Homo sapiens MT-ND6 NADH-ubiquinone oxidoreductase chain 6

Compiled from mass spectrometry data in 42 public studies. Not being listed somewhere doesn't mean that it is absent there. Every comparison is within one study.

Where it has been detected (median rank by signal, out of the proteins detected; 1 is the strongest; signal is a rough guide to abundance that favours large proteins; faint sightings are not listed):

* left ventricle	rank 1600 of 5800 (2 studies, 980 to 2300)
* skeletal muscle	rank 1500 of 3300 (2 studies, 1200 to 1700)
* iPSC-derived neurons	rank 3000 of 7600 (2 studies, 2800 to 3200)
* K562 cells	rank 3200 of 7300 (4 studies, 1900 to 4100)
* liver	rank 2900 of 5400 (4 studies, 2200 to 3600)
* HepG2 cells	rank 3300 of 6700 (3 studies, 3300 to 5300)
* neural stem cells	rank 3800 of 8400 (2 studies, 2900 to 4700)
* liver sinusoidal endothelial cells	rank 3600 of 6800 (1 study)
* HEK293 cells	rank 3700 of 7100 (4 studies, 2800 to 4400)
* Jurkat cells	rank 4100 of 8000 (2 studies, 2300 to 6000)
* hepatic stellate cells	rank 3800 of 6400 (1 study)
* MCF7 cells	rank 4600 of 7400 (2 studies, 4400 to 4900)

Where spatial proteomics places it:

* mitochondrion	NCI-H1975 cells, NCI-H2009 cells

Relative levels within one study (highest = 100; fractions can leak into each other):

* SK-BR-3 cells 100, BT-549 cells 70, LCC2 cells 67, HCC1937 cells 57, down to HCC1569 cells 46
* fractions of neural stem cells: whole 100, cytosol 70, nucleus 50
* fractions of MDA-MB-231 cells: motile vesicles 100, blebbisomes 71, large extracellular vesicles 44

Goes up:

* adipogenic differentiation (14 days) vs undifferentiated — human bone marrow-derived mesenchymal stromal cells expanded in culture — 4x (n=5)
* 14 days of differentiation (PBS) vs undifferentiated — human neural stem cells differentiated in culture for 14 days vs human neural stem cells in culture — 3.2x (n=3)
* rosiglitazone vs solvent control — adipocytes differentiated in culture from stromal vascular fraction cells of human subcutaneous adipose tissue — 1.7x (n=7)
* ATPAF1, ATPAF2 and FMC1 triple knockout vs wild type — mitoplasts from human HEK293 cells — 1.6x (n=2)
* day 4 vs day 0 of neuronal differentiation — H9 human embryonic stem cells differentiating into induced neurons by NGN2 induction — 1.6x (n=2)
* day 6 vs day 0 of neuronal differentiation — H9 human embryonic stem cells differentiating into induced neurons by NGN2 induction — 2x (n=2)
* day 8 vs day 0 of neuronal differentiation — H9 human embryonic stem cells differentiating into induced neurons by NGN2 induction — 2.2x (n=2)
* day 10 vs day 0 of neuronal differentiation — H9 human embryonic stem cells differentiating into induced neurons by NGN2 induction — 2.6x (n=2)
* day 12 vs day 0 of neuronal differentiation — H9 human embryonic stem cells differentiating into induced neurons by NGN2 induction — 3x (n=2)
* day 13 of differentiation vs day 0 iPSCs — human Ff-I01 iPSCs differentiated into hepatocyte-like cells in 2D culture — 1.6x (n=3)
* day 17 of differentiation vs day 0 iPSCs — human Ff-I01 iPSCs differentiated into hepatocyte-like cells in 2D culture — 2.7x (n=2)
* day 21 of differentiation vs day 0 iPSCs — human Ff-I01 iPSCs differentiated into hepatocyte-like cells in 2D culture — 2.3x (n=3)
* day 15 of differentiation vs day 0, wild type — human LUHMES cells differentiated towards neurons in culture — 1.6x (n=3)
* long-term endurance training vs untrained, in men — vastus lateralis skeletal muscle of adult men — 1.4x (n=9)

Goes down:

* adrenocortical tumour vs normal adrenal tissue — adrenal gland tissue from children — 1.7x (n=32)
* temozolomide for 21 days vs untreated — human U251 glioblastoma cells under continuous temozolomide treatment — 2x (n=5)

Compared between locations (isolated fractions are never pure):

* density fraction 7 (mitochondria-enriched EVs) vs fraction 4 (endo-lysosomal-enriched EVs) — extracellular vesicles isolated by density gradient from postmortem brain tissue of individuals with Alzheimer's disease — 5.5x higher (n=8)
* membrane/organelle fraction vs cytosol, resting cells — Homo sapiens CD4+ T cells — 2.7x higher (n=3)
* hepatic stellate cells vs hepatocytes — Homo sapiens — 2.9x lower (n=3)
* liver sinusoidal endothelial cells vs hepatocytes — Homo sapiens — 4x lower (n=3)
* MoVes vs small EVs — extracellular vesicles from human MDA-MB-231 breast cancer cells — quantified only in MoVes (n=3)
* nucleus vs whole cell input — human neural stem cells — 2x lower (n=4)